## CHLRE_03g199150v5 NAD-dependent epimerase/dehydratase domain-containing protein, Chlamydomonas reinhardtii

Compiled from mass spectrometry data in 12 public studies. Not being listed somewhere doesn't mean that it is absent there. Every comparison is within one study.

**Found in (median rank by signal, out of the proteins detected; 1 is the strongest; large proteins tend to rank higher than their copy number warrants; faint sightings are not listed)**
* cultured cells [no. 1800 of 3200 (10 studies, middle half 1600 to 1900)]

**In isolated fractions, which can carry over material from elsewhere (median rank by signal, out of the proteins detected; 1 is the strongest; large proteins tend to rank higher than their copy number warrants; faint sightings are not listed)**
* cultured cells, mitochondria [no. 150 of 600 (1 study)]
* cultured cells, thylakoid membranes [no. 300 of 1300 (1 study)]